YGL185C – Putative 2-hydroxyacid dehydrogenase YGL185C in Saccharomyces cerevisiae [P53100]

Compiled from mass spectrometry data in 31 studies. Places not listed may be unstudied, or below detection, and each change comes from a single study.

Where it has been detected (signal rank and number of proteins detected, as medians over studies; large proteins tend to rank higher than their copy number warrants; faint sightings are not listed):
- cultured cells: rank 1900 of 3900 (24 studies, middle half 1700 to 2700)
- meiotic cells: rank 1700 of 2600 (1 study)

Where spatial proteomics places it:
- cytosol: yeast cells

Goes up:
- wild-type Saccharomyces cerevisiae cells grown in SCD medium; tunicamycin (4 h) vs untreated: 1.7× (n=4)
- Saccharomyces cerevisiae cells grown in synthetic complete glucose medium; ups1Δ vs wild type: 1.8× (n=4)

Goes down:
- Saccharomyces cerevisiae W303-derived yeast cells; pho81 deletion vs wild type, both under phosphate starvation: 1.7× (n=3)
- Saccharomyces cerevisiae W303-derived yeast cells; atg13 pho81 double deletion vs wild type, both under phosphate starvation: 1.7× (n=3)
- mitochondria isolated from Saccharomyces cerevisiae YPH499 cells; 37 °C vs 23 °C in wild type: 1.6× (n=4)

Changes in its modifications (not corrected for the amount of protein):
- S366 phosphorylation (P53100): Saccharomyces cerevisiae cells grown in SD medium; 8 days of starvation vs exponential growth, both untreated: quantified only in day 8 untreated (n=3)